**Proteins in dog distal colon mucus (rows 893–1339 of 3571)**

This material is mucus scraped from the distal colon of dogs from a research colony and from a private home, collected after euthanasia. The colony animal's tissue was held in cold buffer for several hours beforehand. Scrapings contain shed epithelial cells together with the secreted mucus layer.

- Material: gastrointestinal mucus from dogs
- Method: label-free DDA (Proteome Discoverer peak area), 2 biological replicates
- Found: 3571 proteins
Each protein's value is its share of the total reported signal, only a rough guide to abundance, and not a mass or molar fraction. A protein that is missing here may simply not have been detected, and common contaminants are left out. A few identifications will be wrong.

| gene | protein name | amount (ppm) |
| --- | --- | --- |
| CHMP4B | Charged multivesicular body protein 4B | 100 |
| TM9SF2 | Transmembrane 9 superfamily member | 100 |
| ATP6V1E1 | Uncharacterized protein | 100 |
| CAB39 | Calcium binding protein 39 | 100 |
| ACO1 | Aconitase 1 | 100 |
| MAT2B | Methionine adenosyltransferase 2 subunit beta | 100 |
| NONO | Non-POU domain containing octamer binding | 100 |
| CSNK2A1 | Protein kinase domain-containing protein | 100 |
| NUDT5 | Nudix hydrolase 5 | 100 |
| FUT5 | Glyco_tran_10_N domain-containing protein | 100 |
| PCK2 | Phosphoenolpyruvate carboxykinase 2, mitochondrial | 100 |
| IDH3B | Isocitrate dehydrogenase | 100 |
| HNRNPM | Heterogeneous nuclear ribonucleoprotein M | 100 |
| TMED2 | Transmembrane p24 trafficking protein 2 | 99 |
| KPNB1 | Karyopherin subunit beta 1 | 98 |
| NAPA | NSF attachment protein alpha | 98 |
| FBP1 | Fructose-bisphosphatase 1 | 98 |
| PON3 | Paraoxonase 3 | 98 |
| VAMP3 | Vesicle associated membrane protein 3 | 98 |
| ENTPD5 | Ectonucleoside triphosphate diphosphohydrolase 5 (inactive) | 97 |
| HYI | Hydroxypyruvate isomerase (putative) | 97 |
| RPS10 | S10_plectin domain-containing protein | 97 |
| ELAVL1 | ELAV-like protein | 96 |
| DDX39A | DExD-box helicase 39A | 96 |
| LPCAT3 | Lysophosphatidylcholine acyltransferase 3 | 96 |
| RTCB | RNA-splicing ligase RtcB homolog | 96 |
| FKBP4 | Peptidylprolyl isomerase | 96 |
| OTUB1 | OTU deubiquitinase, ubiquitin aldehyde binding 1 | 95 |
| DHX29 | ATP-dependent RNA helicase DHX29 | 95 |
| USO1 | USO1 vesicle transport factor | 95 |
| HNRNPDL | Heterogeneous nuclear ribonucleoprotein D like | 95 |
| RPL13A | 60S ribosomal protein L13a | 95 |
| CRK | CRK proto-oncogene, adaptor protein | 95 |
| GNAO1 | G protein subunit alpha o1 | 95 |
| PDLIM1 | PDZ and LIM domain 1 | 95 |
| E2R7F3 | Uncharacterized protein | 95 |
| SHMT1 | Serine hydroxymethyltransferase | 94 |
| PMM2 | Phosphomannomutase | 94 |
| PAK2 | Non-specific serine/threonine protein kinase | 94 |
| MISP | Mitotic spindle positioning | 93 |
| ILVBL | IlvB acetolactate synthase like | 93 |
| SEPTIN9 | Septin 9 | 93 |
| ANP32A | Acidic leucine-rich nuclear phosphoprotein 32 family member A | 93 |
| XPNPEP1 | X-prolyl aminopeptidase 1 | 93 |
| FXN | Frataxin | 92 |
| TOMM40 | Translocase of outer mitochondrial membrane 40 | 92 |
| MYH13 | Myosin-13 | 92 |
| LLGL2 | LLGL scribble cell polarity complex component 2 | 92 |
| A0A5F4CAR6 | RRM domain-containing protein | 92 |
| RPL10 | Ribosomal_L16 domain-containing protein | 92 |
| PGLS | 6-phosphogluconolactonase | 92 |
| NIPSNAP3B | Nipsnap homolog 3B | 91 |
| PCMT1 | Protein-L-isoaspartate (D-aspartate) O-methyltransferase | 91 |
| UBE2L3 | Ubiquitin conjugating enzyme E2 L3 | 91 |
| EIF3A | Eukaryotic translation initiation factor 3 subunit A | 91 |
| B4GALT1 | Beta-1,4-galactosyltransferase 1 | 90 |
| ARFIP1 | ADP ribosylation factor interacting protein 1 | 90 |
| PSMC2 | Proteasome 26S subunit, ATPase 2 | 90 |
| PABPC4 | Polyadenylate-binding protein | 90 |
| GIPC2 | GIPC PDZ domain containing family member 2 | 90 |
| GNB1 | Guanine nucleotide-binding protein G(I)/G(S)/G(T) subunit beta-1 | 90 |
| SAR1B | Secretion associated Ras related GTPase 1B | 90 |
| LAMP1 | Lysosomal associated membrane protein 1 | 90 |
| F1PX34 | Polypeptide N-acetylgalactosaminyltransferase | 89 |
| RAC2 | Rac family small GTPase 2 | 89 |
| S100A11 | Protein S100 | 89 |
| SAMM50 | SAMM50 sorting and assembly machinery component | 89 |
| CNPY2 | Saposin B-type domain-containing protein | 88 |
| RAB6A | RAB6A, member RAS oncogene family | 88 |
| TARS1 | Threonyl-tRNA synthetase | 88 |
| ALDH1L1 | Aldehyde dehydrogenase 1 family member L1 | 88 |
| WARS1 | Tryptophanyl-tRNA synthetase | 88 |
| RAB11B | RAB11B, member RAS oncogene family | 88 |
| BCKDHA | 2-oxoisovalerate dehydrogenase subunit alpha | 88 |
| TFRC | Transferrin receptor protein 1 | 88 |
| ACE | Angiotensin-converting enzyme | 87 |
| RBBP4 | RB binding protein 4, chromatin remodeling factor | 87 |
| LOC106560188 | Gp_dh_N domain-containing protein | 87 |
| B3GNT3 | Hexosyltransferase | 87 |
| SEC22B | SEC22 homolog B, vesicle trafficking protein (gene/pseudogene) | 87 |
| SRSF4 | Serine and arginine rich splicing factor 4 | 87 |
| DLA | MHC class II DR alpha chain | 87 |
| SF3B3 | Splicing factor 3b subunit 3 | 87 |
| FGB | Fibrinogen beta chain | 87 |
| PREP | Prolyl endopeptidase | 86 |
| SRSF1 | Serine and arginine rich splicing factor 1 | 86 |
| RBBP7 | RB binding protein 7, chromatin remodeling factor | 86 |
| NAPRT | Nicotinate phosphoribosyltransferase | 86 |
| MATR3 | Uncharacterized protein | 86 |
| PSMD13 | Proteasome 26S subunit, non-ATPase 13 | 85 |
| TOP1 | DNA topoisomerase I | 85 |
| NDUFB8 | NADH:ubiquinone oxidoreductase subunit B8 | 85 |
| DGAT1 | O-acyltransferase | 85 |
| PICALM | Phosphatidylinositol binding clathrin assembly protein | 84 |
| FAM71F1 | Family with sequence similarity 71 member F1 | 84 |
| ACOX1 | Acyl-coenzyme A oxidase | 84 |
| CLTA | Clathrin light chain | 84 |
| NARS1 | Asparaginyl-tRNA synthetase | 84 |
| HSD17B10 | Hydroxysteroid 17-beta dehydrogenase 10 | 83 |
| PSMC1 | Proteasome 26S subunit, ATPase 1 | 83 |
| A0A5F4DHB4 | Uncharacterized protein | 83 |
| ALDH18A1 | Delta-1-pyrroline-5-carboxylate synthase | 83 |
| DBNL | Drebrin like | 83 |
| TJP2 | Tight junction protein ZO-2 | 83 |
| TOMM70 | Translocase of outer mitochondrial membrane 70 | 82 |
| TXNIP | Thioredoxin interacting protein | 82 |
| ZDBF2 | Zinc finger DBF-type containing 2 | 82 |
| CTSB | Cathepsin B | 82 |
| PRKACA | cAMP-dependent protein kinase catalytic subunit alpha | 81 |
| EIF3B | Eukaryotic translation initiation factor 3 subunit B | 81 |
| HSD17B12 | Hydroxysteroid 17-beta dehydrogenase 12 | 81 |
| PPIL1 | Peptidyl-prolyl cis-trans isomerase | 81 |
| PAICS | AIRC domain-containing protein | 81 |
| CANT1 | Uncharacterized protein | 81 |
| RALA | RAS like proto-oncogene A | 80 |
| WDR48 | WD repeat domain 48 | 80 |
| PPP2R1B | Protein phosphatase 2 scaffold subunit Abeta | 80 |
| SULT1C2 | Sulfotransferase | 79 |
| PNPO | Pyridoxamine 5'-phosphate oxidase | 79 |
| PSMB5 | Proteasome subunit beta | 79 |
| ACADSB | Acyl-CoA dehydrogenase short/branched chain | 79 |
| G3BP1 | G3BP stress granule assembly factor 1 | 79 |
| MTAP | S-methyl-5'-thioadenosine phosphorylase | 79 |
| TMED5 | Transmembrane p24 trafficking protein 5 | 78 |
| RBM47 | RNA-binding protein 47 | 78 |
| ALDH3A2 | Aldehyde dehydrogenase 3 family member A2 | 78 |
| GNA14 | G protein subunit alpha 14 | 78 |
| EIF4G1 | Eukaryotic translation initiation factor 4 gamma 1 | 78 |
| A0A5F4C494 | MICOS complex subunit | 78 |
| CYFIP1 | Cytoplasmic FMR1-interacting protein | 78 |
| PKP2 | Plakophilin 2 | 78 |
| EIF3L | Eukaryotic translation initiation factor 3 subunit L | 77 |
| RAD23B | UV excision repair protein RAD23 | 77 |
| EPRS1 | Glutamyl-prolyl-tRNA synthetase | 77 |
| STAT1 | Signal transducer and activator of transcription | 77 |
| AP1S1 | AP complex subunit sigma | 76 |
| CD36 | CD36 molecule | 76 |
| PSMD3 | Proteasome 26S subunit, non-ATPase 3 | 76 |
| RAB27B | RAB27B, member RAS oncogene family | 76 |
| FETUB | Fetuin B | 76 |
| STIP1 | Stress induced phosphoprotein 1 | 76 |
| SNX2 | Sorting nexin 2 | 76 |
| LOC479649 | Peptidase S1 domain-containing protein | 76 |
| STT3A | Dolichyl-diphosphooligosaccharide--protein glycosyltransferase subunit STT3A | 76 |
| MARK2 | Non-specific serine/threonine protein kinase | 76 |
| CDC37 | Cell division cycle 37 | 76 |
| ILF2 | Interleukin enhancer binding factor 2 | 76 |
| RALB | RAS like proto-oncogene B | 75 |
| SEC13 | SEC13 homolog, nuclear pore and COPII coat complex component | 75 |
| BCAT2 | Branched-chain-amino-acid aminotransferase | 75 |
| HDLBP | High density lipoprotein binding protein | 75 |
| CASP4 | Uncharacterized protein | 75 |
| RPS23 | Ribosomal protein S23 | 75 |
| CD82 | Tetraspanin | 75 |
| HEPH | Hephaestin | 75 |
| PPID | Peptidylprolyl isomerase D | 74 |
| MYH7B | Myosin heavy chain 7B | 74 |
| ATP6V1A | ATPase H+ transporting V1 subunit A | 74 |
| RBM12 | RNA binding motif protein 12 | 74 |
| NUCB2 | Nucleobindin 2 | 74 |
| DCTN1 | Dynactin subunit 1 | 74 |
| HMGB2 | High mobility group box 2 | 74 |
| PRKAG2 | Protein kinase AMP-activated non-catalytic subunit gamma 2 | 74 |
| PRKAR2B | Protein kinase cAMP-dependent type II regulatory subunit beta | 74 |
| MYL3 | Myosin light chain 3 | 73 |
| PAFAH1B1 | Platelet-activating factor acetylhydrolase IB subunit alpha | 73 |
| ACADS | Acyl-CoA dehydrogenase short chain | 73 |
| MYO6 | Myosin VI | 73 |
| PRPF6 | Pre-mRNA processing factor 6 | 72 |
| SUGCT | Succinyl-CoA:glutarate-CoA transferase | 72 |
| A0A5F4CWK7 | Ig-like domain-containing protein | 72 |
| TES | Testin | 72 |
| CA7 | Carbonic anhydrase | 72 |
| SEC24C | SEC24 homolog C, COPII coat complex component | 72 |
| KARS1 | Lysine--tRNA ligase | 72 |
| STX12 | Syntaxin 12 | 71 |
| AP1M2 | AP-1 complex subunit mu-2 | 71 |
| ATG3 | Autophagy-related protein 3 | 71 |
| TM9SF4 | Transmembrane 9 superfamily member | 71 |
| UQCRQ | Ubiquinol-cytochrome c reductase complex III subunit VII | 71 |
| UBQLN1 | Ubiquilin 1 | 70 |
| ARPC1A | Actin-related protein 2/3 complex subunit | 70 |
| USP14 | Ubiquitin carboxyl-terminal hydrolase | 70 |
| RCN2 | Reticulocalbin 2 | 70 |
| PRKACB | Protein kinase cAMP-activated catalytic subunit beta | 70 |
| RPL26 | KOW domain-containing protein | 70 |
| PCCA | Propionyl-CoA carboxylase subunit alpha | 69 |
| CTSS | Cathepsin S | 69 |
| DHX9 | DExH-box helicase 9 | 69 |
| PSMD12 | Proteasome 26S subunit, non-ATPase 12 | 69 |
| PSMD14 | Proteasome 26S subunit, non-ATPase 14 | 69 |
| TMX1 | Thioredoxin related transmembrane protein 1 | 69 |
| PIGS | Phosphatidylinositol glycan anchor biosynthesis class S | 69 |
| DDX1 | DEAD-box helicase 1 | 69 |
| APEH | Acylaminoacyl-peptide hydrolase | 69 |
| STRAP | Serine/threonine kinase receptor associated protein | 69 |
| EIF4E | Eukaryotic translation initiation factor 4E | 69 |
| UPF1 | UPF1 RNA helicase and ATPase | 68 |
| GNPDA2 | Glucosamine-6-phosphate deaminase 2 | 68 |
| FABP3 | Fatty acid binding protein 3 | 68 |
| EFCAB8 | EF-hand calcium binding domain 8 | 68 |
| PEPD | Peptidase D | 68 |
| FAM120A | Family with sequence similarity 120A | 68 |
| RPA1 | Replication protein A subunit | 67 |
| SNRPD1 | Small nuclear ribonucleoprotein Sm D1 | 67 |
| MPDU1 | Mannose-P-dolichol utilization defect 1 protein | 67 |
| TBRG4 | Transforming growth factor beta regulator 4 | 67 |
| ILF3 | Interleukin enhancer binding factor 3 | 67 |
| ALDH7A1 | Aldehyde dehydrogenase 7 family member A1 | 67 |
| C1H9orf64 | Queuosine salvage protein | 67 |
| EIF3C | Eukaryotic translation initiation factor 3 subunit C | 66 |
| RHOG | Ras homolog family member G | 66 |
| SGPL1 | Sphingosine-1-phosphate lyase 1 | 66 |
| PDLIM5 | PDZ and LIM domain 5 | 66 |
| SERBP1 | SERPINE1 mRNA binding protein 1 | 66 |
| MYL1 | Myosin light chain 1 | 66 |
| GOLPH3 | Golgi phosphoprotein 3 | 66 |
| ATIC | 5-aminoimidazole-4-carboxamide ribonucleotide formyltransferase/IMP cyclohydrolase | 66 |
| GUK1 | Guanylate kinase 1 | 65 |
| EIF2S3 | Eukaryotic translation initiation factor 2 subunit gamma | 65 |
| MARK3 | Microtubule affinity regulating kinase 3 | 65 |
| EHD1 | EH domain containing 1 | 65 |
| PDCD4 | Programmed cell death 4 | 65 |
| CLU | Clusterin | 65 |
| MYO1E | Myosin IE | 65 |
| NAXE | NAD(P)H-hydrate epimerase | 65 |
| E2RN27 | Uncharacterized protein | 65 |
| RAB18 | RAB18, member RAS oncogene family | 64 |
| TXNL1 | Thioredoxin like 1 | 64 |
| EIF3G | Eukaryotic translation initiation factor 3 subunit G | 64 |
| ERAP1 | Aminopeptidase | 64 |
| PA2G4 | Proliferation-associated 2G4 | 64 |
| AKAP10 | A-kinase anchoring protein 10 | 64 |
| CHMP4C | Charged multivesicular body protein 4C | 64 |
| PGAM2 | Phosphoglycerate mutase | 64 |
| F1PSZ1 | Uncharacterized protein | 64 |
| OLA1 | Obg-like ATPase 1 | 64 |
| GOLGA5 | Golgin A5 | 64 |
| GSR | Glutathione-disulfide reductase | 63 |
| LOC477699 | Uncharacterized protein | 63 |
| SUOX | Sulfite oxidase | 63 |
| CA12 | Carbonic anhydrase | 63 |
| PACSIN2 | Protein kinase C and casein kinase substrate in neurons 2 | 63 |
| GGCT | Uncharacterized protein | 63 |
| PDXK | Pyridoxal kinase | 63 |
| PHLPP2 | AP-1 complex subunit gamma | 63 |
| S100A14 | S100 calcium binding protein A14 | 63 |
| KRAS | KRAS proto-oncogene, GTPase | 63 |
| CYP3A26 | Uncharacterized protein | 63 |
| MGST3 | Microsomal glutathione S-transferase 3 | 63 |
| CASP6 | Caspase 6 | 62 |
| EPHX1 | Epoxide hydrolase | 62 |
| ATP6V1B2 | Vacuolar proton pump subunit B | 62 |
| NUCB1 | Nucleobindin 1 | 62 |
| GLRX3 | Glutaredoxin 3 | 62 |
| STARD10 | StAR related lipid transfer domain containing 10 | 62 |
| LONP1 | Lon protease homolog, mitochondrial | 62 |
| PRKAG1 | Protein kinase AMP-activated non-catalytic subunit gamma 1 | 62 |
| KIF5B | Kinesin-like protein | 62 |
| LMAN1 | Lectin, mannose binding 1 | 62 |
| ARL6IP5 | PRA1 family protein | 61 |
| SLC3A1 | Solute carrier family 3 member 1 | 61 |
| WASF2 | Wiskott-Aldrich syndrome protein family member | 61 |
| TTC39B | Tetratricopeptide repeat domain 39B | 61 |
| FAH | Fumarylacetoacetase | 61 |
| AFG3L2 | AFG3 like matrix AAA peptidase subunit 2 | 60 |
| NUMA1 | Nuclear mitotic apparatus protein 1 | 60 |
| TMED9 | Transmembrane p24 trafficking protein 9 | 60 |
| CD2AP | CD2 associated protein | 60 |
| DAZAP1 | DAZ associated protein 1 | 60 |
| MAST3 | Microtubule associated serine/threonine kinase 3 | 60 |
| ADD1 | Adducin 1 | 60 |
| BDH1 | 3-hydroxybutyrate dehydrogenase 1 | 59 |
| KHDRBS1 | KH RNA binding domain containing, signal transduction associated 1 | 59 |
| PRXL2A | Peroxiredoxin like 2A | 59 |
| NAGA | Alpha-galactosidase | 59 |
| ACAD9 | Acyl-CoA dehydrogenase family member 9 | 59 |
| LPCAT2 | Lysophosphatidylcholine acyltransferase 2 | 59 |
| ST6GAL1 | ST6 beta-galactoside alpha-2,6-sialyltransferase 1 | 59 |
| NDUFB5 | NADH:ubiquinone oxidoreductase subunit B5 | 59 |
| SLIRP | SRA stem-loop interacting RNA binding protein | 58 |
| UBE2V2 | Ubiquitin conjugating enzyme E2 V2 | 58 |
| ACSL4 | Acyl-CoA synthetase long chain family member 4 | 58 |
| OPA1 | OPA1 mitochondrial dynamin like GTPase | 58 |
| CCAR2 | Cell cycle and apoptosis regulator 2 | 58 |
| SAR1A | Secretion associated Ras related GTPase 1A | 58 |
| QSOX1 | Sulfhydryl oxidase | 58 |
| CRYL1 | Crystallin lambda 1 | 58 |
| CACYBP | Calcyclin binding protein | 58 |
| ITPR3 | Inositol 1,4,5-trisphosphate receptor type 3 | 58 |
| PLSCR1 | Phospholipid scramblase | 58 |
| NDUFB7 | NADH:ubiquinone oxidoreductase subunit B7 | 58 |
| CIAPIN1 | Cytokine induced apoptosis inhibitor 1 | 58 |
| PDE5A | Phosphodiesterase | 58 |
| MICAL1 | Microtubule associated monooxygenase, calponin and LIM domain containing 1 | 57 |
| CBLIF | Cobalamin-binding intrinsic factor | 57 |
| PDCD10 | Programmed cell death 10 | 57 |
| MAP2K2 | Dual-specificity mitogen-activated protein kinase kinase 2 | 57 |
| COQ9 | Ubiquinone biosynthesis protein | 56 |
| ACSS1 | Acetyl-coenzyme A synthetase | 56 |
| CNN2 | Calponin | 56 |
| GMPPB | GDP-mannose pyrophosphorylase B | 56 |
| PRICKLE2 | Prickle planar cell polarity protein 2 | 56 |
| NUTF2 | NTF2 domain-containing protein | 56 |
| MAP2K1 | Mitogen-activated protein kinase kinase 1 | 56 |
| UBXN4 | UBX domain protein 4 | 56 |
| NDUFS4 | NADH dehydrogenase [ubiquinone] iron-sulfur protein 4, mitochondrial | 56 |
| AKR7L | Aldo-keto reductase family 7 like (gene/pseudogene) | 56 |
| GNPDA1 | Glucosamine-6-phosphate isomerase | 56 |
| NDUFAB1 | Acyl carrier protein | 56 |
| MPC2 | Mitochondrial pyruvate carrier | 55 |
| SLC27A2 | Solute carrier family 27 member 2 | 55 |
| NCSTN | Ncstrn_small domain-containing protein | 55 |
| SERPING1 | Serpin family G member 1 | 55 |
| POF1B | POF1B actin binding protein | 55 |
| MGAM2 | Maltase-glucoamylase 2 (putative) | 55 |
| SLC25A12 | Solute carrier family 25 member 12 | 55 |
| KLC4 | Kinesin light chain | 55 |
| SPTLC2 | Serine palmitoyltransferase long chain base subunit 2 | 55 |
| PSMC6 | AAA domain-containing protein | 55 |
| PPP1R7 | Protein phosphatase 1 regulatory subunit 7 | 55 |
| EIF4A3 | Eukaryotic translation initiation factor 4A3 | 54 |
| LAD1 | Ladinin 1 | 54 |
| GET3 |  | 54 |
| FARP1 | FERM, ARH/RhoGEF and pleckstrin domain protein 1 | 54 |
| CCDC58 | Coiled-coil domain containing 58 | 54 |
| TLN1 | Talin 1 | 54 |
| LPP | LIM domain containing preferred translocation partner in lipoma | 54 |
| SNRPB | Small nuclear ribonucleoprotein-associated protein | 54 |
| TM9SF3 | Transmembrane 9 superfamily member | 54 |
| PADI1 | Peptidyl arginine deiminase 1 | 54 |
| BAK1 | BCL2 antagonist/killer 1 | 54 |
| FUS | FUS RNA binding protein | 54 |
| OCIAD1 | OCIA domain containing 1 | 54 |
| LRBA | LPS responsive beige-like anchor protein | 54 |
| HMGA1 | High mobility group protein HMG-I/HMG-Y | 54 |
| SPINT1 | Serine peptidase inhibitor, Kunitz type 1 | 53 |
| SLC35C1 | Solute carrier family 35 member C1 | 53 |
| MCU | Calcium uniporter protein | 53 |
| RTRAF | Uncharacterized protein | 53 |
| ISG15 | ISG15 ubiquitin like modifier | 53 |
| ARL8B | ADP ribosylation factor like GTPase 8B | 53 |
| NUDC | Nuclear distribution C, dynein complex regulator | 53 |
| APEX1 | DNA-(apurinic or apyrimidinic site) lyase | 53 |
| CAB39L | Calcium binding protein 39 like | 53 |
| BAIAP2L1 | BAI1 associated protein 2 like 1 | 53 |
| EIF3K | Eukaryotic translation initiation factor 3 subunit K | 53 |
| PPP2R2A | Serine/threonine-protein phosphatase 2A 55 kDa regulatory subunit B | 53 |
| UBE2V1 | Ubiquitin conjugating enzyme E2 V1 | 53 |
| TAF15 | TATA-box binding protein associated factor 15 | 53 |
| GALNT6 | Polypeptide N-acetylgalactosaminyltransferase | 53 |
| BOLA2B | Uncharacterized protein | 53 |
| PLCB3 | 1-phosphatidylinositol 4,5-bisphosphate phosphodiesterase | 53 |
| RBM39 | RNA binding motif protein 39 | 53 |
| SYPL1 | Synaptophysin like 1 | 53 |
| RANBP1 | RAN binding protein 1 | 52 |
| PRKAR1A | Protein kinase cAMP-dependent type I regulatory subunit alpha | 52 |
| CLIC5 | Chloride intracellular channel protein | 52 |
| STK26 | Serine/threonine kinase 26 | 52 |
| MYO18A | Myosin XVIIIA | 52 |
| A0A5F4DKR3 | Sm domain-containing protein | 52 |
| AHSA1 | Activator of HSP90 ATPase activity 1 | 52 |
| CHP1 | Calcineurin like EF-hand protein 1 | 52 |
| APOA4 | Apolipoprotein A-IV | 52 |
| GNAQ | Guanine nucleotide-binding protein G(q) subunit alpha | 52 |
| AP2A2 | AP-2 complex subunit alpha | 52 |
| LOC100685620 | Alpha-1-acid glycoprotein | 52 |
| PSMC5 | Proteasome 26S subunit, ATPase 5 | 51 |
| IL18 | Interleukin-18 | 51 |
| ASPH | Aspartate beta-hydroxylase | 51 |
| ADSS2 | Adenylosuccinate synthetase | 51 |
| EIF2S1 | Eukaryotic translation initiation factor 2 subunit alpha | 51 |
| UCHL3 | Ubiquitin carboxyl-terminal hydrolase | 51 |
| MCCC2 | Methylcrotonoyl-CoA carboxylase 2 | 51 |
| CORO1A | Coronin | 51 |
| A0A5F4C231 | Peroxiredoxin | 51 |
| A0A5F4D9A1 | Uncharacterized protein | 51 |
| HSD17B4 | Hydroxysteroid 17-beta dehydrogenase 4 | 51 |
| RPS3A | 40S ribosomal protein S3a | 51 |
| VARS1 | Valyl-tRNA synthetase | 50 |
| ABCB1 | ATP binding cassette subfamily B member 1 | 50 |
| STK24 | Serine/threonine kinase 24 | 50 |
| SLC36A1 | Solute carrier family 36 member 1 | 50 |
| CCDC56 | Coiled-coil_56 domain-containing protein | 50 |
| PSMD2 | 26S proteasome non-ATPase regulatory subunit 2 | 50 |
| MMUT | Methylmalonyl-CoA mutase | 50 |
| EPHX2 | Epoxide hydrolase 2 | 50 |
| A0A5F4DDG9 | Protein RER1 | 50 |
| CFH | Uncharacterized protein | 50 |
| MME | Uncharacterized protein | 50 |
| ALDH3B1 | Aldehyde dehydrogenase | 50 |
| NSFL1C | NSFL1 cofactor | 50 |
| SELENOF | Sep15_SelM domain-containing protein | 50 |
| PPP6R3 | Protein phosphatase 6 regulatory subunit 3 | 50 |
| HNRNPH3 | Heterogeneous nuclear ribonucleoprotein H3 | 50 |
| TMED4 | Transmembrane p24 trafficking protein 4 | 49 |
| LOC100855730 | Uncharacterized protein | 49 |
| GARS1 | Glycyl-tRNA synthetase | 49 |
| NUDT4 | Nudix hydrolase 4 | 49 |
| FUCA2 | Alpha-L-fucosidase 2 | 49 |
| IVD | Isovaleryl-CoA dehydrogenase | 49 |
| PSMD7 | Proteasome 26S subunit, non-ATPase 7 | 48 |
| SDF4 | Stromal cell derived factor 4 | 48 |
| AGPS | Alkylglycerone-phosphate synthase | 48 |
| TMED7 | GOLD domain-containing protein | 48 |
| HPCAL1 | Hippocalcin like 1 | 48 |
| LMO7 | LIM domain 7 | 48 |
| MAN2B1 | Alpha-mannosidase | 48 |
| SLC25A11 | Solute carrier family 25 member 11 | 48 |
| MYLK | Myosin light chain kinase | 47 |
| LYRM7 | LYR motif containing 7 | 47 |
| ALYREF | Aly/REF export factor | 47 |
| STOML2 | Stomatin like 2 | 47 |
| GOLGB1 | Golgin B1 | 47 |
| PCCB | Propionyl-CoA carboxylase subunit beta | 47 |
| SOD1 | Superoxide dismutase | 47 |
| CPOX | Coproporphyrinogen oxidase | 47 |
| PLCD1 | Phosphoinositide phospholipase C | 47 |
| FUBP1 | Uncharacterized protein | 47 |
| S100A16 | Protein S100 | 47 |
| CARD8 | Uncharacterized protein | 47 |
| FBL | Fibrillarin | 47 |
| SPR | Sepiapterin reductase | 47 |
| PCNA | Proliferating cell nuclear antigen | 47 |
| FERMT3 | Fermitin family member 3 | 46 |
| SDC4 | Syndecan 4 | 46 |
| UBE2L6 | Ubiquitin conjugating enzyme E2 L6 | 46 |
| TNPO1 | Transportin 1 | 46 |
| ASAH2 | Neutral ceramidase | 46 |
| LACTB | Lactamase beta | 46 |
| AUH | AU RNA binding methylglutaconyl-CoA hydratase | 46 |
| PTGES2 | Prostaglandin E synthase 2 | 46 |
| EIF3J | Eukaryotic translation initiation factor 3 subunit J | 46 |
| LOC609365 | Uncharacterized protein | 46 |
| GMPPA | GDP-mannose pyrophosphorylase A | 46 |
| SUGT1 | SGT1 homolog, MIS12 kinetochore complex assembly cochaperone | 46 |
| PCYT1A | Phosphate cytidylyltransferase 1, choline, alpha | 46 |
| PDCD6 | Programmed cell death 6 | 46 |
| VPS28 | Vacuolar protein sorting-associated protein 28 homolog | 45 |
| SPTLC1 | Serine palmitoyltransferase long chain base subunit 1 | 45 |
| CBX3 | Chromobox 3 | 45 |
| ADK | Adenosine kinase | 45 |
| FLII | FLII actin remodeling protein | 45 |
| VPS37B | VPS37B subunit of ESCRT-I | 45 |
| DHX15 | DEAH-box helicase 15 | 45 |
| KIF13B | Kinesin family member 13B | 45 |
| LOC489851 | Uncharacterized protein | 45 |